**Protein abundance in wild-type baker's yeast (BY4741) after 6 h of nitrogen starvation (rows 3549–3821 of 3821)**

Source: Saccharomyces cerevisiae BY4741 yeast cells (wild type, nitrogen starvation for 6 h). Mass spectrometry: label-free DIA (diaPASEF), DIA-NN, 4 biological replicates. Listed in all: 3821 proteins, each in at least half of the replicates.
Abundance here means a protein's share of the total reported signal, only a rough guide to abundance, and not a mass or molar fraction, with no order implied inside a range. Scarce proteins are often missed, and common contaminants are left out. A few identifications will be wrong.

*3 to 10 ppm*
Adenine phosphoribosyltransferase 2 (APT2); Sterol O-acyltransferase 1 (ARE1); Inositol polyphosphate multikinase (ARG82); Autophagy protein 16 (ATG16); Target of rapamycin complex 2 subunit AVO1 (AVO1); COMPASS component BRE2 (BRE2); Geranylgeranyl pyrophosphate synthase BTS1 (BTS1); Bud site selection protein 20 (BUD20); Ubiquitin ligase-binding protein BUL2 (BUL2); Protein BUR2 (BUR2); Serine/threonine-protein kinase CAK1 (CAK1).
Centromere DNA-binding protein complex CBF3 subunit A (CBF2); Cruciform cutting endonuclease 1, mitochondrial (CCE1); Translation initiation factor eIF2 assembly protein (CDC123); Pre-mRNA-splicing factor CEF1 (CEF1); Cytosolic Fe-S cluster assembly factor CFD1 (CFD1); Cardiolipin-specific deacylase 1, mitochondrial (CLD1); COX assembly mitochondrial protein (CMC1); Lipid-anchored plasma membrane protein CPP1 (CPP1); Cardiolipin synthase (CMP-forming) (CRD1); Homeostatic regulator of DAG (CRM2); Chromosome transmission fidelity protein 8 (CTF8).
Histone deacetylase complex subunit CTI6 (CTI6); CDC48-associated ubiquitin-like/zinc finger protein 1 (CUZ1); Transcriptional activator protein DAL81 (DAL81); 2-deoxy-glucose resistant protein 2 (DGR2); N-glycosylation protein EOS1 (EOS1); Protein ERP4 (ERP4); RING finger protein ETP1 (ETP1); N-acyl-phosphatidylethanolamine-hydrolyzing phospholipase D, mitochondrial (FMP30); Divalent cation/proton antiporter GDT1 (GDT1); Genetic interactor of prohibitins 3, mitochondrial (GEP3); GLC7-interacting protein 2 (GIP2).
Halotolerance protein 9 (HAL9); Histone transcription regulator 3 (HIR3); Proteasome chaperone 3 (IRC25); Uncharacterized ATP-dependent helicase IRC5 (IRC5); Histone demethylase JHD2 (JHD2); J protein JJJ1 (JJJ1); Probable serine/threonine-protein kinase KKQ8 (KKQ8); Mannosyltransferase KTR6 (KTR6); Mitochondrial carrier protein LEU5 (LEU5); Transcriptional regulatory protein LGE1 (LGE1); Monopolin complex subunit LRS4 (LRS4).
L-aminoadipate-semialdehyde dehydrogenase-phosphopantetheinyl transferase (LYS5); Transcriptional activator of sulfur metabolism MET28 (MET28); Aspartic proteinase MKC7 (MKC7); CBK1 kinase activator protein MOB2 (MOB2); Maintenance of telomere capping protein 5 (MTC5); Mitochondrial translation optimization protein 1 (MTO1); Carbonic anhydrase (NCE103); Ectonucleotide pyrophosphatase/phosphodiesterase 1 (NPP1); Non-structural maintenance of chromosome element 4 (NSE4); Protein NUD1 (NUD1); Oleate-activated transcription factor 1 (OAF1).
3-oxoacyl-[acyl-carrier-protein] reductase (OAR1); Putative tyrosine-protein phosphatase OCA6 (OCA6); Rhomboid protein 1, mitochondrial (PCP1); Peroxisomal membrane protein PEX32 (PEX32); Peroxisomal targeting signal receptor (PEX5); Low-affinity phosphate transporter PHO90 (PHO90); Serine/threonine-protein kinase PKH2 (PKH2); Pre-mRNA-processing protein 45 (PRP45); Peptidyl-tRNA hydrolase (PTH1); DNA repair protein RAD33 (RAD33); RNA polymerase II-associated protein RBA50 (RBA50).
RNA-binding suppressor of PAS kinase protein 1 (RBS1); RNA exonuclease 3 (REX3); Repression factor of MSEs protein 1 (RFM1); Transcription factor RLM1 (RLM1); DNA-directed RNA polymerase III subunit RPC7 (RPC31); Ribosome assembly protein RSM22, mitochondrial (RSM22); Retrograde regulation protein 1 (RTG1); Protein phosphatase type 2A regulatory subunit RTS3 (RTS3); Acyl-coenzyme A diphosphatase SCS3 (SCS3); Signal peptidase complex catalytic subunit SEC11 (SEC11); Protein transport protein SEC39 (SEC39).
tRNA-splicing endonuclease subunit SEN54 (SEN54); E3 SUMO-protein ligase SIZ1 (SIZ1); U1 small nuclear ribonucleoprotein 70 kDa homolog (SNP1); Outer kinetochore KNL1 complex subunit SPC105 (SPC105); Spindle pole component 29 (SPC29); Osmolarity two-component system protein SSK1 (SSK1); Protein STB1 (STB1); Protein SYC1 (SYC1); Mitochondrial chaperone TCM62 (TCM62); Protein TMA23 (TMA23); Target of rapamycin complex 2 subunit TSC11 (TSC11).
Transcriptional activator protein UGA3 (UGA3); Pre-mRNA-splicing factor URN1 (URN1); Vacuolar protein sorting-associated protein 51 (VPS51); Weak acid resistance protein 1 (WAR1); Uncharacterized protein YBR071W (YBR071W); F-box protein YDR131C (YDR131C); Uncharacterized protein YIL055C (YIL055C); Protein MRG3-like (YKL133C); Obg-like ATPase homolog (YLF2); Uncharacterized protein YLR271W (YLR271W); Probable ADP-ribose 1''-phosphate phosphatase YML087W (YMR087W).
Uncharacterized membrane protein YMR155W (YMR155W); Probable transport protein YPL264C (YPL264C); Uncharacterized mitochondrial carrier YPR011C (YPR011C); Lipid droplet-associated triacylglycerol lipase (YPR147C); Y' element ATP-dependent helicase protein 1 copy 1 (YRF1-1/YRF1-5/YRF1-8/…); Protein ZPS1 (ZPS1).

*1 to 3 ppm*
ADP-ribosylation factor GTPase-activating protein effector protein 1 (AGE1); Nuclear membrane organization protein APQ12 (APQ12); Transcriptional regulatory protein ASH1 (ASH1); Autophagy-related protein 2 (ATG2); Mitochondrial translation factor ATP22 (ATP22); Protein KTI13 (ATS1); 25S rRNA (uridine(2843)-N(3))-methyltransferase (BMT6); Regulatory protein CAT8 (CAT8); Vacuolar fusion protein CCZ1 (CCZ1); Pre-mRNA-processing factor 17 (CDC40).
Phospholipid-transporting ATPase accessory subunit CDC50 (CDC50); Activatory protein CHA4 (CHA4); Inner kinetochore subunit CNN1 (CNN1); Cytochrome oxidase assembly factor 4 (COA4); Coenzyme Q-binding protein COQ10, mitochondrial (COQ10); Cytochrome c oxidase copper chaperone (COX17); Peptidyl-prolyl cis-trans isomerase CYP8 (CPR8); Protein CRT10 (CRT10); CDC5 pindle pole body anchor protein 1 (CSA1); Cold sensitive U2 snRNA suppressor 2 (CUS2).
Pre-mRNA-splicing factor CWC21 (CWC21); Pre-mRNA-splicing factor CWC24 (CWC24); Protein DAL82 (DAL82); Sister chromatid cohesion protein DCC1 (DCC1); E3 ubiquitin-protein ligase DMA1 (DMA1); Protein DSF2 (DSF2); Exoribonuclease II, mitochondrial (DSS1); Nonsense-mediated mRNA decay factor EBS1 (EBS1); Sterol regulatory element-binding protein ECM22 (ECM22); Enolase-related protein 3 (ERR3).
Exonuclease V, mitochondrial (EXO5); Factor arrest protein 10 (FAR10); Fork head protein homolog 1 (FKH1); nitroreductase FRM2 (FRM2); Calcium-binding protein NCS-1 (FRQ1); Golgi/endosome-localized DSC protein 1 (GLD1); GPI ethanolamine phosphate transferase 3 (GPI13); GTPase-activating protein GYP8 (GYP8); Mitochondrial glycine transporter (HEM25); Glutamyl-tRNA(Gln) amidotransferase subunit A, mitochondrial (HER2).
Protein HUA2 (HUA2); Ras GTPase-activating-like protein IQG1 (IQG1); Increased recombination centers protein 19 (IRC19); U2 snRNP component IST3 (IST3); Serine/threonine-protein kinase KIN4 (KIN4); Membrane-anchored lipid-binding protein LAM4 (LAM4); Myosin light chain 2 (MLC2); M-phase phosphoprotein 6 homolog (MPP6); Large ribosomal subunit protein bL21m (MRPL49); Zinc finger protein MSN4 (MSN4).
Maintenance of telomere capping protein 4 (MTC4); U1 small nuclear ribonucleoprotein A (MUD1); NAP1-binding protein 2 (NBP2); Protein NIS1 (NIS1); Nucleolar protein 19 (NOP19); Nucleoporin NUP42 (NUP42); OTU domain-containing protein 2 (OTU2); WD repeat-containing protein PAC11 (PAC11); Protein PET122, mitochondrial (PET122); Polyadenylation factor subunit 2 (PFS2).
Pheromone-regulated membrane protein 8 (PRM8); Platinum sensitivity protein 3 (PSY3); Peptide transporter PTR2 (PTR2); DNA repair protein RAD16 (RAD16); DNA repair and recombination protein RAD26 (RAD26); DNA repair protein RAD5 (RAD5); Serine/threonine-protein kinase RAD53 (RAD53); DNA repair protein RAD9 (RAD9); Man(5)GlcNAc(2)-PP-dolichol translocation protein RFT1 (RFT1); Rho-GTPase-activating protein RGD3 (RGD3).
Glucose transport transcription regulator RGT1 (RGT1); Calpain-like protease 1 (RIM13); Sporulation protein RMD6 (RMD6); Zinc finger protein RME1 (RME1); DNA-directed RNA polymerase III subunit RPC6 (RPC34); Large ribosomal subunit protein eL13B (RPL13B); DNA-directed RNA polymerase, mitochondrial (RPO41); Regulator of rDNA transcription protein 14 (RRT14); Respiration factor 2 (RSF2); Something about silencing protein 5 (SAS5).
Putative transcription factor SEF1 (SEF1); ATP-dependent helicase SGS1 (SGS1); Mitotic spindle-associated protein SHE1 (SHE1); COMPASS component SHG1 (SHG1); Serine/threonine-protein kinase SKM1 (SKM1); Uncharacterized transporter SLY41 (SLY41); GPI mannosyltransferase 4 (SMP3); Pre-mRNA-splicing factor SPP381 (SPP381); Ribosome biogenesis protein SSF2 (SSF2); Pheromone alpha factor receptor (STE2).
SWR1-complex protein 3 (SWC3); SWR1-complex protein 5 (SWC5); Valine/tyrosine/tryptophan amino-acid permease 1 (TAT1); Topoisomerase I damage affected protein 11 (TDA11); Tyrosyl-DNA phosphodiesterase 1 (TDP1); Transcription factor tau 91 kDa subunit (TFC6); Trimethylguanosine synthase (TGS1); Nuclear mRNA export protein THP1 (THP1); t-SNARE affecting a late Golgi compartment protein 1 (TLG1); AN1-type zinc finger protein TMC1 (TMC1).
Transmembrane 9 superfamily member 3 (TMN3); Polyamine transporter 1 (TPO1); Ubiquitin carboxyl-terminal hydrolase 16 (UBP16); NEDD8-activating enzyme E1 regulatory subunit (ULA1); Transcriptional regulatory protein UME6 (UME6); Low affinity vacuolar monovalent cation/H(+) antiporter (VNX1); Vacuolar protein sorting-associated protein 71 (VPS71); Vacuolar protein sorting-associated protein 8 (VPS8); G1-specific transcriptional repressor WHI5 (WHI5); AP-1-like transcription factor YAP3 (YAP3).
Putative mitochondrial carnitine O-acetyltransferase (YAT1); Condensin complex subunit 3 (YCG1); Putative metabolite transport protein YDL199C (YDL199C); Uncharacterized transporter YDR338C (YDR338C); Sterol esterase 2 (YEH2); Uncharacterized protein YER034W (YER034W); ATP-dependent kinase YFH7 (YFH7); Uncharacterized protein YIL161W (YIL161W); Uncharacterized protein YJR039W (YJR039W); Uncharacterized transcriptional regulatory protein YLR278C (YLR278C).
Uncharacterized protein YLR363W-A (YLR363W-A); Uncharacterized protein YMR130W (YMR130W); Uncharacterized protein YPL077C (YPL077C); Ubiquitin carboxyl-terminal hydrolase MIY1 (YPL191C); UPF0495 protein YPR010C-A (YPR010C-A); Uncharacterized protein YPR084W (YPR084W); Protein YTP1 (YTP1).

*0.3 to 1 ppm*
Activator of C kinase protein 1 (ACK1); Serine/threonine-protein kinase Haspin homolog ALK1 (ALK1); Phosphatidate phosphatase APP1 (APP1); Ammonia transport outward protein 2 (ATO2); Box C/D snoRNA protein 1 (BCD1); Pre-mRNA-splicing factor CWC15 (CWC15); Protein EAR1 (EAR1); Early meiotic induction protein 1 (EMI1); EST/SMG-like protein 1 (ESL1).
Histone promoter control protein 2 (HPC2); ERAD-associated E3 ubiquitin-protein ligase HRD1 (HRD1); Increased rDNA silencing protein 4 (IRS4); Pre-mRNA-splicing factor ISY1 (ISY1); Maltose fermentation regulatory protein MAL13 (MAL13); Transcriptional regulator MET32 (MET32); DNA-dependent ATPase MGS1 (MGS1); Post-transcriptional regulator MKT1 (MKT1); Lysine--tRNA ligase, mitochondrial (MSK1).
Protein NAM8 (NAM8); Peroxisomal membrane protein PEX29 (PEX29); Peroxisomal membrane protein PEX31 (PEX31); Inorganic phosphate transporter PHO87 (PHO87); DNA replication complex GINS protein PSF3 (PSF3); DNA repair protein RAD51 (RAD51); Histone acetyltransferase RTT109 (RTT109); Flocculation suppression protein (SFL1); Protein SLG1 (SLG1).
Uncharacterized protein SLP1 (SLP1); Manganese transporter SMF2 (SMF2); Sporulation protein 24 (SPO24); Topoisomerase 1-associated factor 2 (TOF2); Ubiquitin carboxyl-terminal hydrolase 13 (UBP13); Putative uncharacterized oxidoreductase YDR541C (YDR541C); Uncharacterized protein YJL132W (YJL132W); Uncharacterized protein YLR283W, mitochondrial (YLR283W).

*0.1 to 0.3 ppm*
Histone acetyltransferase SAS3 (SAS3); Protein SPT23 (SPT23); SPS-sensor serine protease component SSY5 (SSY5); Uncharacterized transporter YJL193W (YJL193W).

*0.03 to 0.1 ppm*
25S rRNA (uridine(2634)-N(3))-methyltransferase (BMT5); Kinetochore protein SPC24 (SPC24).